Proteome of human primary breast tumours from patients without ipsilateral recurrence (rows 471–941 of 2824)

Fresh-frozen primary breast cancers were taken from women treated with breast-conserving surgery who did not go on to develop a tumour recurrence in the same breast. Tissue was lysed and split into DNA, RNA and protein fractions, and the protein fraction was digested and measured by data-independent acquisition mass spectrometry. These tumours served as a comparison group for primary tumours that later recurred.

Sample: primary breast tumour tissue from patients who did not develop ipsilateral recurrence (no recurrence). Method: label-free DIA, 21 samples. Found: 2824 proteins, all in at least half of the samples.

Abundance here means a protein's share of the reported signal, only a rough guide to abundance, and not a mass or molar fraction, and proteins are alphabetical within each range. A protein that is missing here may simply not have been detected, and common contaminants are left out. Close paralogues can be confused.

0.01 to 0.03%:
  AARS1
  ACAA1
  ACADM
  ACADS
  ACADSB
  ACSL1
  ACTR1A
  ACTR3B
  ADAR
  ADH1C
  ADH5
  ADSS2
  AEBP1
  AFM
  AGL
  AHSA1
  AK1
  AKR1B1
  AKR7A2
  ALAD
  ALDH18A1
  ALDH1B1
  ALYREF
  AMBP
  ANPEP
  ANXA7
  AP1B1
  AP2A1
  AP2A2
  AP2M1
  APEX1
  API5
  APOC3
  APOD
  ARF4
  ARPC1B
  ASPH
  ATL3
  ATP1A1
  ATP5MF
  ATP5PD
  ATP6V1B2
  ATP6V1E1
  BAX
  BCAM
  BDH2
  BUB3
  BZW1
  C1QB
  C1QC
  C9
  CACYBP
  CAD
  CALD1
  CALU
  CAPNS1
  CAPZA2
  CAVIN1
  CAVIN3
  CCT5
  CCT6A
  CCT7
  CD44
  CDC37
  CDH1
  CFH
  CHDH
  CILP
  CKB
  CMA1
  CMPK1
  CNN2
  CNPY2
  COL15A1
  COL4A2
  COL5A1
  COLGALT1
  COPE
  COPG1
  COPZ1
  CORO1A
  CORO7
  COX4I1
  COX5B
  CPNE3
  CRABP2
  CRIP2
  CRK
  CRYZ
  CSE1L
  CTNNB1
  CTNND1
  CTSG
  CTTN
  CUTA
  CYB5A
  CYCS
  CYFIP1
  CYRIB
  DBNL
  DCPS
  DDAH2
  DDB1
  DDX5
  DDX6
  DHX15
  DIABLO
  DLAT
  DLD
  DNM1L
  DNM2
  DNPEP
  DPM1
  DPP3
  DPP7
  DSTN
  ECI1
  ECI2
  EFTUD2
  EHD1
  EHD4
  EIF2S1
  EIF3B
  EIF3E
  EIF3F
  EIF3L
  EIF4A2
  EIF4G1
  EIF4G2
  EIF4G3
  EIF4H
  EIF6
  EMD
  ENO3
  EPPK1
  ERLIN2
  ERP44
  ETF1
  ETFA
  ETFB
  ETHE1
  EWSR1
  F2
  FABP5
  FAM120A
  FARSB
  FAU
  FBL
  FBLN2
  FKBP2
  FKBP3
  FSCN1
  FUCA1
  GALK1
  GARS1
  GART
  GCN1
  GFPT1
  GGCT
  GLA
  GLOD4
  GLRX
  GMPPB
  GNAI2
  GNAI3
  GNS
  GOT1
  GPD1
  GPR107
  GRHPR
  GSR
  GSTM3
  GTF2I
  GUSB
  H1-0
  H1-10
  H6PD
  HACD3
  HCFC1
  HCLS1
  HDGF
  HEBP1
  HEBP2
  HEXA
  HEXB
  HIBADH
  HIBCH
  HID1
  HMGB1
  HNRNPA0
  HNRNPDL
  HNRNPF
  HNRNPH3
  HNRNPUL1
  HNRNPUL2
  HP1BP3
  HPRT1
  HRG
  HSD17B12
  HSPB6
  HSPH1
  HUWE1
  IARS1
  IARS2
  IPO5
  IQGAP2
  ISLR
  JUP
  KARS1
  KIAA1671
  KPNB1
  LAMA5
  LAMB1
  LAMC1
  LAMP1
  LAMP2
  LANCL1
  LARS1
  LEMD3
  LIPE
  LRBA
  LRG1
  LSM3
  MAOB
  MAPK1
  MAT2A
  MAT2B
  MATR3
  MCAM
  MLEC
  MOGS
  MT-CO2
  MTCH2
  MUC1
  MX1
  MXRA5
  MYH14
  MYL9
  MYO1D
  NAMPT
  NAP1L1
  NAP1L4
  NAPA
  NARS1
  NASP
  NCL
  NDUFA13
  NDUFA9
  NDUFS2
  NDUFS3
  NDUFV1
  NFRKB
  NIBAN1
  NID2
  NIPSNAP2
  NIT2
  NME1
  NME3
  NOP56
  NSF
  NSFL1C
  NUCB1
  NUDT21
  NUMA1
  NUP153
  OAT
  OLA1
  OLFML1
  ORM1
  OTUB1
  PA2G4
  PABPC1
  PAFAH1B2
  PAFAH1B3
  PAICS
  PC
  PCBD1
  PCMT1
  PCOLCE
  PCYOX1
  PDCD6
  PDHA1
  PDHB
  PDLIM5
  PDXK
  PEPD
  PFKL
  PGK2
  PGRMC1
  PHGDH
  PLG
  PLIN4
  PLRG1
  PLS3
  PML
  PNP
  PODN
  POR
  PPA1
  PPP1R7
  PREP
  PRKAR2A
  PRPF19
  PSMA1
  PSMA3
  PSMA5
  PSMA6
  PSMB2
  PSMB3
  PSMB4
  PSMC1
  PSMC4
  PSMC5
  PSMC6
  PSMD11
  PSMD12
  PSMD2
  PSMD3
  PSMD6
  PSPC1
  PTPA
  PUF60
  PYGL
  QARS1
  QDPR
  RAB14
  RAB2A
  RAC1
  RALY
  RBM14
  RCC1
  RCN3
  RO60
  RPL10A
  RPL15
  RPL17
  RPL19
  RPL23
  RPL3
  RPL31
  RPL35
  RPL36
  RPL8
  RPL9
  RPS20
  RPS4X
  RPS8
  RSU1
  RTN4
  RTRAF
  RUVBL2
  S100A13
  S100A6
  S100A9
  SARNP
  SARS1
  SCCPDH
  SCFD1
  SCP2
  SDHA
  SDHB
  SEC23A
  SEC23B
  SEC23IP
  SEC24C
  SEPTIN7
  SERPINA4
  SERPIND1
  SF3A1
  SF3B3
  SFXN3
  SH3BGRL3
  SHMT2
  SKIC3
  SKP1
  SLC25A11
  SLC25A24
  SLC4A1
  SNRNP200
  SNRPA1
  SNRPD1
  SNRPD2
  SNRPD3
  SNRPE
  SNX1
  SNX2
  SOD3
  SORBS1
  SORD
  SRI
  SRSF11
  SSB
  SSR1
  STARD10
  STAT3
  STOM
  SUB1
  SUCLG2
  SYPL1
  TARDBP
  TARS1
  TBCA
  TCEA1
  TGM2
  TKFC
  TLN2
  TMEM43
  TMOD3
  TNKS1BP1
  TNS1
  TNXB
  TOR1AIP1
  TPD52
  TRAP1
  TSN
  TST
  TTLL12
  TUBA4A
  TUBB3
  TUBB4A
  TWF1
  TWF2
  TXNDC17
  TXNL1
  UBE2L6
  UBE2N
  UFL1
  UGGT1
  UPF1
  UQCRC1
  USO1
  VAPA
  VARS1
  VASP
  VDAC3
  VPS26A
  VWF
  WASF2
  WDR91
  XPNPEP1
  XPO1
  YARS1
  YBX1
  YWHAB
  YWHAQ

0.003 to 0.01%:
  AK3
  ALDH4A1
  ARL3
  BROX
  CFD
  COPS4
  CTSC
  ERAP1
  EZR
  GALM
  GLB1
  GPNMB
  IDH3A
  JPT2
  KIF5B
  MACROH2A2
  MAOA
  NUDT5
  OGDH
  PDXDC1
  PSMD13
  SERPINB9
  SF1
  SNTB2
  SRP14
  TPM4